== Protein content of undepleted blood plasma from patients with a rare genetic skin disease, measured by diaPASEF on a 60-samples-per-day Evosep gradient ==

Plasma was prepared by centrifugation from EDTA blood of patients with a rare inherited dermatological disease. One microlitre was digested without depletion of abundant proteins and measured by data-independent acquisition with ion mobility separation.

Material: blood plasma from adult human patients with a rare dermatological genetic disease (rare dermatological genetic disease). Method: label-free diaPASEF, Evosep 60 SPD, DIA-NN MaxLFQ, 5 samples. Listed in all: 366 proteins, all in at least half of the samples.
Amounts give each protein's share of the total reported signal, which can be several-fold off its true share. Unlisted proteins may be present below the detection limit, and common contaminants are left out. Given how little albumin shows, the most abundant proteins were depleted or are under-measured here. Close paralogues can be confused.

- IGHG1	5.5%
- ALB	4.2%
- APOA1	3.9%
- SERPINA1	3.3%
- IGKC	3.1%
- FGA	3%
- ORM1	2.9%
- IGHG3	2.9%
- TF	2.8%
- HP	2.8%
- IGHG4	2.7%
- FGB	2.3%
- IGLC3	2.1%
- IGLL5	2.1%
- HPX	2.1%
- A2M	2%
- IGHV3-33	1.9%
- IGHA1	1.9%
- C3	1.6%
- IGHG2	1.5%
- FGG	1.4%
- CP	1.3%
- IGHM	1.2%
- SERPINC1	1%
- LRG1	0.96%
- KNG1	0.91%
- IGLL1	0.9%
- APOB	0.87%
- APOH	0.83%
- SERPINA3	0.79%
- C4BPA	0.78%
- IGHV3-7	0.77%
- C9	0.75%
- AGT	0.72%
- ITIH4	0.72%
- ITIH2	0.71%
- IGKV4-1	0.68%
- SERPING1	0.68%
- C4B	0.67%
- ORM2	0.64%
- IGHV3-23	0.59%
- HRG	0.58%
- PLG	0.57%
- IGHV3-43	0.57%
- GC	0.55%
- IGHV1-46	0.54%
- IGKV2-40/IGKV2D-40	0.54%
- CFB	0.52%
- AHSG	0.51%
- IGKV1-5	0.47%
- IGKV3-20	0.47%
- VTN	0.46%
- AMBP	0.43%
- TTR	0.42%
- CFH	0.38%
- IGLV1-47	0.38%
- F2	0.37%
- AZGP1	0.33%
- SAA4	0.32%
- SAA1	0.32%
- SERPIND1	0.31%
- IGKV3-7	0.31%
- A1BG	0.3%
- SERPINF2	0.3%
- RBP4	0.29%
- CD5L	0.28%
- IGHV4-4	0.28%
- APOA4	0.27%
- APOA2	0.26%
- IGHV3-49	0.25%
- APCS	0.25%
- IGHV4-34	0.24%
- APOC3	0.24%
- IGHV3-72	0.24%
- CFI	0.23%
- APOE	0.23%
- C7	0.23%
- CLU	0.23%
- IGLV3-19	0.23%
- PON1	0.23%
- C8G	0.23%
- IGHV5-51	0.22%
- IGKV3D-15	0.21%
- ITIH3	0.21%
- SERPINA6	0.2%
- APOD	0.2%
- IGLV3-9	0.2%
- C4A	0.19%
- IGLV3-25	0.19%
- C1QB	0.18%
- C1QC	0.18%
- ITIH1	0.17%
- HPR	0.17%
- C5	0.17%
- JCHAIN	0.17%
- IGKV2D-24/IGKV2-24	0.17%
- AFM	0.16%
- C2	0.16%
- IGHV3-38	0.16%
- FN1	0.16%
- APOL1	0.16%
- IGHV3-9/IGHV3-43D	0.14%
- IGHV1-45	0.14%
- GSN	0.13%
- ACTB	0.13%
- P0DOX2 – Immunoglobulin alpha-2 heavy chain	0.13%
- SERPINA7	0.13%
- PON3	0.13%
- PZP	0.13%
- CPN2	0.13%
- P0DOX3 – Immunoglobulin delta heavy chain	0.12%
- IGKV3D-11/IGKV3-11	0.12%
- IGHV1-2	0.12%
- CRP	0.12%
- IGKV1D-33/IGKV1-33	0.12%
- IGLV8-61	0.11%
- C1S	0.11%
- IGLV3-21	0.11%
- IGKV1-39/IGKV1D-39	0.11%
- APOC1	0.11%
- C1R	0.1%
- IGHV3-64D	0.1%
- KLKB1	0.098%
- LUM	0.097%
- FETUB	0.097%
- P0DOX7 – Immunoglobulin kappa light chain	0.097%
- IGHV3-15	0.097%
- PGLYRP2	0.095%
- C8A	0.095%
- C6	0.094%
- CFHR2	0.09%
- IGKV2-28/IGKV2D-28	0.089%
- SELENOP	0.089%
- C8B	0.088%
- IGKV1-17	0.088%
- IGHV3-64	0.087%
- IGLV3-10	0.086%
- PF4	0.084%
- LGALS3BP	0.082%
- C1QA	0.08%
- IGLV7-46	0.079%
- IGHV3-13	0.078%
- PROS1	0.074%
- IGHV2-26	0.073%
- IGFALS	0.071%
- SERPINF1	0.071%
- IGHV1-69	0.071%
- DEFA1/DEFA3	0.068%
- IGKV2D-29	0.064%
- IGHV6-1	0.06%
- LBP	0.06%
- PPBP	0.06%
- IGLV2-8	0.059%
- F9	0.059%
- CLEC3B	0.059%
- CFHR5	0.058%
- C4BPB	0.057%
- SAA2	0.056%
- CPB2	0.056%
- IGKV1-27	0.051%
- CFP	0.05%
- IGKV1-8	0.05%
- FCN3	0.049%
- GPX3	0.049%
- IGKV6-21	0.048%
- LTF	0.048%
- F10	0.046%
- CFHR1	0.046%
- MASP2	0.045%
- IGLV2-18	0.045%
- LPA	0.045%
- FBLN1	0.045%
- BCHE	0.044%
- ATRN	0.044%
- GP1BA	0.043%
- IGKV1D-13/IGKV1-13	0.043%
- CFHR4	0.042%
- IGHV1-3	0.042%
- COL6A3	0.041%
- F12	0.041%
- HABP2	0.04%
- LYZ	0.04%
- C1RL	0.04%
- CD14	0.038%
- APOF	0.038%
- F13B	0.037%
- APOM	0.037%
- S100A8	0.036%
- ADIPOQ	0.035%
- IGHV1-18	0.034%
- IGLV1-51	0.034%
- SERPINA4	0.032%
- HGFAC	0.032%
- IGHD	0.032%
- PLTP	0.032%
- CPN1	0.031%
- F5	0.031%
- HBG2	0.031%
- IGHV2-70D	0.03%
- LCAT	0.03%
- THBS1	0.029%
- PROC	0.029%
- IGLV1-36	0.028%
- SHBG	0.027%
- OMD	0.027%
- BTD	0.027%
- ECM1	0.025%
- VWF	0.025%
- LAMP2	0.024%
- SERPINA10	0.024%
- MBL2	0.024%
- EFEMP1	0.024%
- TAGLN2	0.024%
- SERPINA5	0.023%
- APOC2	0.023%
- IGHV1-24	0.023%
- HBD	0.023%
- MST1	0.022%
- IGKV1-16	0.022%
- F13A1	0.021%
- GPLD1	0.021%
- PFN1	0.02%
- TGFBI	0.02%
- IGLV6-57	0.02%
- PPIA	0.02%
- IGLV5-45	0.019%
- S100A9	0.019%
- IGLV3-27	0.018%
- CDH5	0.018%
- LDHB	0.018%
- CD44	0.017%
- ITGA2B	0.016%
- MASP1	0.016%
- PROCR	0.015%
- HSPA5	0.015%
- ALDOA	0.015%
- IGHV4-28	0.015%
- GAPDH	0.014%
- IGFBP3	0.014%
- PRG4	0.014%
- SPP2	0.014%
- TLN1	0.014%
- TTN	0.014%
- FLNA	0.013%
- CAMP	0.013%
- COLEC11	0.012%
- IGHV2-5	0.012%
- FERMT3	0.012%
- LYVE1	0.012%
- F11	0.012%
- LCP1	0.011%
- FCGBP	0.011%
- PI16	0.011%
- CFD	0.011%
- CFL1	0.011%
- IGLV3-1	0.01%
- IGHV3-73	0.01%
- CAT	0.01%
- CAP1	0.01%
- ACTN1	0.01%
- FCN2	0.01%
- YWHAZ	0.0099%
- TUBB1	0.0098%
- PKM	0.0098%
- TPM4	0.0097%
- TUBA4A	0.0096%
- UBB/UBC/RPS27A/…	0.0095%
- PRDX6	0.0095%
- PTGDS	0.0093%
- H4C1	0.0093%
- QSOX1	0.0091%
- VCL	0.009%
- TFRC	0.0089%
- MAN1A1	0.0087%
- PCYOX1	0.0087%
- B2M	0.0086%
- APOC4	0.0084%
- MYH9	0.0083%
- CETP	0.0082%
- CA1	0.0082%
- CNDP1	0.0081%
- GGH	0.0078%
- LDHA	0.0076%
- GSTO1	0.0076%
- IGLV9-49	0.0075%
- MYL6	0.0072%
- BLMH	0.0072%
- LCN2	0.0072%
- CTSG	0.0071%
- SPARC	0.0069%
- SELL	0.0069%
- ENO1	0.0068%
- APMAP	0.0065%
- HSPA8	0.0062%
- H2AC4/H2AC11/H2AC7/…	0.0062%
- MPO	0.006%
- TNXB	0.006%
- CHL1	0.006%
- RARRES2	0.0057%
- IGFBP1	0.0056%
- VASN	0.0056%
- FCGR3B	0.0055%
- PRDX2	0.0053%
- ADAMTS13	0.0051%
- EZR/MSN/RDX	0.0051%
- IL1RAP	0.005%
- PLEK	0.005%
- RAB10	0.0049%
- ANPEP	0.0048%
- MMP9	0.0047%
- ICAM2	0.0047%
- RAP1B	0.0046%
- CA2	0.0046%
- IGHV3-74	0.0045%
- IGKV1D-16	0.0044%
- JUP	0.0044%
- HLA-A	0.0044%
- ICAM1	0.0042%
- HSP90AA1	0.0042%
- F7	0.0042%
- TUBB	0.0042%
- PARVB	0.0041%
- MMRN2	0.0041%
- CTSD	0.004%
- CD109	0.004%
- POSTN	0.004%
- PGK1	0.004%
- DSP	0.0039%
- PNP	0.0039%
- TXN	0.0039%
- PIGR	0.0039%
- FGL1	0.0039%
- BST1	0.0038%
- PCOLCE	0.0036%
- PRG2	0.0033%
- DBH	0.0033%
- P4HB	0.0033%
- COMP	0.0031%
- PDIA3	0.0031%
- TPI1	0.0029%
- CRTAC1	0.0029%
- VCAM1	0.0028%
- PROZ	0.0027%
- AOC3	0.0027%
- MMRN1	0.0026%
- CDH13	0.0025%
- IGKV2D-30	0.0025%
- SERPINB1	0.0024%
- PLXDC2	0.0022%
- PPIB	0.0022%
- HSPB1	0.0022%
- BLVRB	0.002%
- HSPA1A/HSPA1B	0.0019%
- SOD3	0.0016%
- RAB11A/RAB11B	0.0016%
- NCAM1	0.0015%
- MDH1	0.0014%
- IGHV3-21	0.0011%
- VCP	0.0011%
- EEF1G	0.00087%
- SLC4A1	0.00083%
- ARPC2	0.00083%
- ARG1	0.00079%
- EEF1A1/EEF1A1P5	0.00064%
- POF1B	0.0006%
- ACTN4	0.0004%

Immunoglobulin G1 heads the list, followed by albumin, apolipoprotein A-I and alpha-1-antitrypsin. Acute-phase proteins such as alpha-1-acid glycoprotein 1, haptoglobin and leucine-rich alpha-2-glycoprotein rank prominently. Immunoglobulin variable-region entries reflect each donor's own antibody repertoire.